**sncga – Gamma1b-synuclein, Danio rerio [Q568R9]**

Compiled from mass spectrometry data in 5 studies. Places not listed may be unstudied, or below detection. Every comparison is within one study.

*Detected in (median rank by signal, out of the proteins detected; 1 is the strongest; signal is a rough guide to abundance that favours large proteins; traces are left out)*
larval trunk — #170 of 5700 (1 study)
eye — #300 of 2700 (1 study)
atrium — #1000 of 5300 (1 study)
medulla oblongata — #360 of 580 (1 study)
tectum and habenula — #460 of 720 (1 study)
PAC2 cells — #2400 of 6400 (1 study)
ventricle — #2300 of 5000 (1 study)

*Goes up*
zebrafish PAC2 embryonic cell line cultured cells | day 14 (stationary phase) vs day 8 (exponential phase) | 1.9× (n=4)
zebrafish PAC2 embryonic cell line cultured cells | day 28 (late stationary phase) vs day 4 (early exponential phase) | 2.9× (n=3)